Title: Proteome of cultured primary human coronary artery endothelial cells [1-256 of 3081]

Commercial primary endothelial cells from the human coronary artery, a vessel prone to atherosclerosis, were grown to near confluence and kept for 24 hours in serum-free medium under static conditions before whole-cell lysis in RIPA buffer. Proteins were digested with trypsin and analysed by label-free shotgun proteomics on a timsTOF Pro.

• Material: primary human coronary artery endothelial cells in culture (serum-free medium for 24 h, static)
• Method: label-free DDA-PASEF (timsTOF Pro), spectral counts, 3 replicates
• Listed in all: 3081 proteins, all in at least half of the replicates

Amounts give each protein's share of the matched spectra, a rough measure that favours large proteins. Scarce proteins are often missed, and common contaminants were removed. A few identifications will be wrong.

AHNAK (Neuroblast differentiation-associated protein AHNAK): 1.2%; PLEC (Plectin): 0.67%; FLNB (Filamin-B): 0.64%; FLNA (Filamin-A): 0.52%; TLN1 (Talin-1): 0.47%; HSPG2 (Basement membrane-specific heparan sulfate proteoglycan core protein): 0.47%; DYNC1H1 (Cytoplasmic dynein 1 heavy chain 1): 0.46%; MYH9 (Myosin-9): 0.44%; SPTAN1 (Spectrin alpha chain, non-erythrocytic 1): 0.39%; VIM (Vimentin): 0.39%; CLTC (Clathrin heavy chain 1): 0.33%; FLNC (Filamin-C): 0.31%; SPTBN1 (Spectrin beta chain, non-erythrocytic 1): 0.3%; VCP (Transitional endoplasmic reticulum ATPase): 0.3%.
ACTB (Actin, cytoplasmic 1): 0.27%; MSN (Moesin): 0.26%; EEF2 (Elongation factor 2): 0.26%; VWF (von Willebrand factor): 0.26%; ACTN1 (Alpha-actinin-1): 0.26%; GAPDH (Glyceraldehyde-3-phosphate dehydrogenase): 0.25%; PRKDC (DNA-dependent protein kinase catalytic subunit): 0.25%; HSP90AA1 (Heat shock protein HSP 90-alpha): 0.24%; VCL (Vinculin): 0.24%; HSPA5 (Endoplasmic reticulum chaperone BiP): 0.24%; NES (Nestin): 0.24%; LMNA (Prelamin-A/C): 0.24%; MYOF (Myoferlin): 0.23%; IQGAP1 (Ras GTPase-activating-like protein IQGAP1): 0.23%.
HSP90B1 (Endoplasmin): 0.23%; ANXA2 (Annexin A2): 0.23%; HSPA8 (Heat shock cognate 71 kDa protein): 0.22%; PKM (Pyruvate kinase PKM): 0.22%; PECAM1 (Platelet endothelial cell adhesion molecule): 0.22%; HSPD1 (60 kDa heat shock protein, mitochondrial): 0.21%; TKT (Transketolase): 0.21%; MACF1 (Microtubule-actin cross-linking factor 1, isoforms 1/2/3/4/5): 0.21%; ACTN4 (Alpha-actinin-4): 0.2%; P4HB (Protein disulfide-isomerase): 0.2%; HSP90AB1 (Heat shock protein HSP 90-beta): 0.2%; PDIA3 (Protein disulfide-isomerase A3): 0.19%; ENO1 (Alpha-enolase): 0.19%; LRPPRC (Leucine-rich PPR motif-containing protein, mitochondrial): 0.18%.
ANPEP (Aminopeptidase N): 0.18%; FN1 (Fibronectin): 0.18%; PDIA4 (Protein disulfide-isomerase A4): 0.18%; PLS3 (Plastin-3): 0.18%; MAP1B (Microtubule-associated protein 1B): 0.17%; CTNNA1 (Catenin alpha-1): 0.17%; THBS1 (Thrombospondin-1): 0.17%; EEA1 (Early endosome antigen 1): 0.17%; ANXA6 (Annexin A6): 0.17%; GANAB (Neutral alpha-glucosidase AB): 0.17%; KTN1 (Kinectin): 0.17%; TGM2 (Protein-glutamine gamma-glutamyltransferase 2): 0.17%; STIP1 (Stress-induced-phosphoprotein 1): 0.17%; ATP5F1B (ATP synthase F(1) complex subunit beta, mitochondrial): 0.17%.
GDI2 (Rab GDP dissociation inhibitor beta): 0.16%; HNRNPU (Heterogeneous nuclear ribonucleoprotein U): 0.16%; FASN (Fatty acid synthase): 0.16%; TPR (Nucleoprotein TPR): 0.16%; PFKP (ATP-dependent 6-phosphofructokinase, platelet type): 0.16%; TUBB (Tubulin beta chain): 0.16%; MVP (Major vault protein): 0.16%; ALDOA (Fructose-bisphosphate aldolase A): 0.16%; NCL (Nucleolin): 0.16%; CAP1 (Adenylyl cyclase-associated protein 1): 0.16%; XRCC6 (X-ray repair cross-complementing protein 6): 0.16%; DPYSL2 (Dihydropyrimidinase-related protein 2): 0.15%; RRBP1 (Ribosome-binding protein 1): 0.15%; HNRNPA1 (Heterogeneous nuclear ribonucleoprotein A1): 0.15%.
G6PD (Glucose-6-phosphate 1-dehydrogenase): 0.15%; ITGB1 (Integrin beta-1): 0.15%; TUBA1B (Tubulin alpha-1B chain): 0.15%; KIF5B (Kinesin-1 heavy chain): 0.15%; CKAP4 (Cytoskeleton-associated protein 4): 0.15%; WDR1 (WD repeat-containing protein 1): 0.15%; TXNRD1 (Thioredoxin reductase 1, cytoplasmic): 0.15%; COPA (Coatomer subunit alpha): 0.14%; MYO1C (Unconventional myosin-Ic): 0.14%; CCT3 (T-complex protein 1 subunit gamma): 0.14%; COPB1 (Coatomer subunit beta): 0.14%; ITGAV (Integrin alpha-V): 0.14%; CCT2 (T-complex protein 1 subunit beta): 0.14%; LMNB1 (Lamin-B1): 0.14%.
HYOU1 (Hypoxia up-regulated protein 1): 0.14%; HDLBP (Vigilin): 0.14%; EEF1A1 (Elongation factor 1-alpha 1): 0.14%; SNRNP200 (U5 small nuclear ribonucleoprotein 200 kDa helicase): 0.14%; ILF3 (Interleukin enhancer-binding factor 3): 0.14%; MAP4 (Microtubule-associated protein 4): 0.14%; CCT8 (T-complex protein 1 subunit theta): 0.14%; TPM4 (Tropomyosin alpha-4 chain): 0.14%; CCT7 (T-complex protein 1 subunit eta): 0.14%; ANXA5 (Annexin A5): 0.13%; ATP5F1A (ATP synthase F(1) complex subunit alpha, mitochondrial): 0.13%; PGK1 (Phosphoglycerate kinase 1): 0.13%; DDX17 (Probable ATP-dependent RNA helicase DDX17): 0.13%; CALD1 (Caldesmon): 0.13%.
CTNND1 (Catenin delta-1): 0.13%; ATP1A1 (Sodium/potassium-transporting ATPase subunit alpha-1): 0.13%; HADHA (Trifunctional enzyme subunit alpha, mitochondrial): 0.13%; PSAP (Prosaposin): 0.13%; FSCN1 (Fascin): 0.13%; HHIP (Hedgehog-interacting protein): 0.13%; TJP2 (Tight junction protein 2): 0.13%; DHX9 (ATP-dependent RNA helicase A): 0.13%; HNRNPK (Heterogeneous nuclear ribonucleoprotein K): 0.13%; YWHAZ (14-3-3 protein zeta/delta): 0.13%; PGD (6-phosphogluconate dehydrogenase, decarboxylating): 0.13%; IMPDH2 (Inosine-5'-monophosphate dehydrogenase 2): 0.13%; XRCC5 (X-ray repair cross-complementing protein 5): 0.13%; HSPA1A (Heat shock 70 kDa protein 1A): 0.12%.
ANXA1 (Annexin A1): 0.12%; HSPH1 (Heat shock protein 105 kDa): 0.12%; GLG1 (Golgi apparatus protein 1): 0.12%; MCAM (Cell surface glycoprotein MUC18): 0.12%; LDHB (L-lactate dehydrogenase B chain): 0.12%; CANX (Calnexin): 0.12%; EPRS1 (Bifunctional glutamate/proline--tRNA ligase): 0.12%; DDX1 (ATP-dependent RNA helicase DDX1): 0.12%; HSPA9 (Stress-70 protein, mitochondrial): 0.12%; PSMD2 (26S proteasome non-ATPase regulatory subunit 2): 0.12%; TRIM25 (E3 ubiquitin/ISG15 ligase TRIM25): 0.12%; SSB (Lupus La protein): 0.12%; HNRNPA2B1 (Heterogeneous nuclear ribonucleoproteins A2/B1): 0.12%; NPEPPS (Puromycin-sensitive aminopeptidase): 0.12%.
SFPQ (Splicing factor, proline- and glutamine-rich): 0.12%; RPN1 (Dolichyl-diphosphooligosaccharide--protein glycosyltransferase subunit 1): 0.12%; RPL4 (Large ribosomal subunit protein uL4): 0.12%; KPNB1 (Importin subunit beta-1): 0.11%; UBA1 (Ubiquitin-like modifier-activating enzyme 1): 0.11%; EHD1 (EH domain-containing protein 1): 0.11%; SERPINH1 (Serpin H1): 0.11%; HSD17B4 (Peroxisomal multifunctional enzyme type 2): 0.11%; IPO5 (Importin-5): 0.11%; COPG1 (Coatomer subunit gamma-1): 0.11%; PTBP1 (Polypyrimidine tract-binding protein 1): 0.11%; RDX (Radixin): 0.11%; HNRNPA3 (Heterogeneous nuclear ribonucleoprotein A3): 0.11%; EHD2 (EH domain-containing protein 2): 0.11%.
MMRN1 (Multimerin-1): 0.11%; CCT6A (T-complex protein 1 subunit zeta): 0.11%; COPB2 (Coatomer subunit beta'): 0.11%; SYNCRIP (Heterogeneous nuclear ribonucleoprotein Q): 0.11%; GPI (Glucose-6-phosphate isomerase): 0.11%; PDLIM1 (PDZ and LIM domain protein 1): 0.11%; ACLY (ATP-citrate synthase): 0.11%; PGAM1 (Phosphoglycerate mutase 1): 0.11%; RCN1 (Reticulocalbin-1): 0.11%; TXNDC5 (Thioredoxin domain-containing protein 5): 0.11%; EIF3A (Eukaryotic translation initiation factor 3 subunit A): 0.11%; PYGB (Glycogen phosphorylase, brain form): 0.11%; POSTN (Periostin): 0.11%; PITRM1 (Presequence protease, mitochondrial): 0.11%.
HNRNPM (Heterogeneous nuclear ribonucleoprotein M): 0.1%; PRDX1 (Peroxiredoxin-1): 0.1%; PPP1CA (Serine/threonine-protein phosphatase PP1-alpha catalytic subunit): 0.1%; LDHA (L-lactate dehydrogenase A chain): 0.1%; AKAP12 (A-kinase anchor protein 12): 0.1%; CCT5 (T-complex protein 1 subunit epsilon): 0.1%; PLOD1 (Procollagen-lysine,2-oxoglutarate 5-dioxygenase 1): 0.1%; LAMB1 (Laminin subunit beta-1): 0.1%; KRT7 (Keratin, type II cytoskeletal 7): 0.1%; PABPC1 (Polyadenylate-binding protein 1): 0.1%; YWHAE (14-3-3 protein epsilon): 0.1%; MATR3 (Matrin-3): 0.1%; HSPA4 (Heat shock 70 kDa protein 4): 0.1%; SND1 (Staphylococcal nuclease domain-containing protein 1): 0.1%.
CCT4 (T-complex protein 1 subunit delta): 0.1%; ZNF185 (Zinc finger protein 185): 0.1%; IMMT (MICOS complex subunit MIC60): 0.1%; CAPN2 (Calpain-2 catalytic subunit): 0.1%; GSN (Gelsolin): 0.1%; TPI1 (Triosephosphate isomerase): 0.1%; TUFM (Elongation factor Tu, mitochondrial): 0.1%; PFAS (Phosphoribosylformylglycinamidine synthase): 0.1%; G3BP1 (Ras GTPase-activating protein-binding protein 1): 0.099%; ECE1 (Endothelin-converting enzyme 1): 0.099%; EIF4A1 (Eukaryotic initiation factor 4A-I): 0.099%; DDX3X (ATP-dependent RNA helicase DDX3X): 0.099%; RUVBL1 (RuvB-like 1): 0.099%; SEC31A (Protein transport protein Sec31A): 0.098%.
LMNB2 (Lamin-B2): 0.097%; UGGT1 (UDP-glucose:glycoprotein glucosyltransferase 1): 0.097%; MDH2 (Malate dehydrogenase, mitochondrial): 0.096%; DDB1 (DNA damage-binding protein 1): 0.096%; LAP3 (Cytosol aminopeptidase): 0.096%; PSMC1 (26S proteasome regulatory subunit 4): 0.096%; GLUD1 (Glutamate dehydrogenase 1, mitochondrial): 0.096%; DCTN1 (Dynactin subunit 1): 0.096%; ALDH1A1 (Aldehyde dehydrogenase 1A1): 0.095%; RNH1 (Ribonuclease inhibitor): 0.095%; ITGA3 (Integrin alpha-3): 0.095%; PRDX6 (Peroxiredoxin-6): 0.094%; VDAC1 (Non-selective voltage-gated ion channel VDAC1): 0.094%; MTHFD1 (C-1-tetrahydrofolate synthase, cytoplasmic): 0.093%.
GOT2 (Aspartate aminotransferase, mitochondrial): 0.093%; RPN2 (Dolichyl-diphosphooligosaccharide--protein glycosyltransferase subunit 2): 0.093%; GBE1 (1,4-alpha-glucan-branching enzyme): 0.093%; PSMC5 (26S proteasome regulatory subunit 8): 0.092%; PSMC4 (26S proteasome regulatory subunit 6B): 0.092%; TCP1 (T-complex protein 1 subunit alpha): 0.092%; TAGLN2 (Transgelin-2): 0.092%; PPIA (Peptidyl-prolyl cis-trans isomerase A): 0.092%; ESYT1 (Extended synaptotagmin-1): 0.092%; PPP2R1A (Serine/threonine-protein phosphatase 2A 65 kDa regulatory subunit A alpha isoform): 0.092%; TJP1 (Tight junction protein 1): 0.092%; WARS1 (Tryptophan--tRNA ligase, cytoplasmic): 0.091%; HMGB1 (High mobility group protein B1): 0.091%; KRT18 (Keratin, type I cytoskeletal 18): 0.091%.
ITGA2 (Integrin alpha-2): 0.09%; PDCD6IP (Programmed cell death 6-interacting protein): 0.09%; HK1 (Hexokinase-1): 0.09%; SWAP70 (Switch-associated protein 70): 0.09%; NAMPT (Nicotinamide phosphoribosyltransferase): 0.09%; CFL1 (Cofilin-1): 0.089%; VPS35 (Vacuolar protein sorting-associated protein 35): 0.089%; SLC25A5 (ADP/ATP translocase 2): 0.089%; P4HA1 (Prolyl 4-hydroxylase subunit alpha-1): 0.088%; GARS1 (Glycine--tRNA ligase): 0.088%; SHMT2 (Serine hydroxymethyltransferase, mitochondrial): 0.088%; FKBP4 (Peptidyl-prolyl cis-trans isomerase FKBP4): 0.088%; CTSD (Cathepsin D): 0.088%; ATP6V1A (V-type proton ATPase catalytic subunit A): 0.088%.
EIF3B (Eukaryotic translation initiation factor 3 subunit B): 0.088%; NUCB1 (Nucleobindin-1): 0.088%; SEPTIN7 (Septin-7): 0.087%; ATP2A2 (Sarcoplasmic/endoplasmic reticulum calcium ATPase 2): 0.087%; EHD4 (EH domain-containing protein 4): 0.087%; CTTN (Src substrate cortactin): 0.086%; RPSA (Small ribosomal subunit protein uS2): 0.086%; ITGA5 (Integrin alpha-5): 0.086%; SF3B2 (Splicing factor 3B subunit 2): 0.085%; CAVIN1 (Caveolae-associated protein 1): 0.085%; PSMA7 (Proteasome subunit alpha type-7): 0.085%; TUBB6 (Tubulin beta-6 chain): 0.085%; AHNAK2 (Protein AHNAK2): 0.084%; SERPINB9 (Serpin B9): 0.084%.
APP (Amyloid-beta precursor protein): 0.084%; HMOX1 (Heme oxygenase 1): 0.084%; RPL3 (Large ribosomal subunit protein uL3): 0.084%; ANXA3 (Annexin A3): 0.084%; NIBAN2 (Protein Niban 2): 0.084%; RAI14 (Ankycorbin): 0.083%; ACO2 (Aconitate hydratase, mitochondrial): 0.083%; CALR (Calreticulin): 0.083%; PSMC2 (26S proteasome regulatory subunit 7): 0.083%; ACTR2 (Actin-related protein 2): 0.083%; UCHL1 (Ubiquitin carboxyl-terminal hydrolase isozyme L1): 0.083%; STRAP (Serine-threonine kinase receptor-associated protein): 0.083%; SEC23A (Protein transport protein Sec23A): 0.083%; CDC37 (Hsp90 co-chaperone Cdc37): 0.082%.
PDLIM5 (PDZ and LIM domain protein 5): 0.082%; ZYX (Zyxin): 0.082%; CCN2 (CCN family member 2): 0.082%; EIF3CL (Eukaryotic translation initiation factor 3 subunit C-like protein): 0.082%.

The endothelial markers von Willebrand factor and PECAM1 rank among the most abundant proteins, alongside the basement membrane proteoglycan perlecan (HSPG2) and thrombospondin-1. Large cytoskeletal scaffolds such as AHNAK, plectin, filamins and talin lead the list, partly because spectral counting favours long proteins that yield many peptides. The three replicates are separate cultures of the same commercial cell line, not cells from different donors.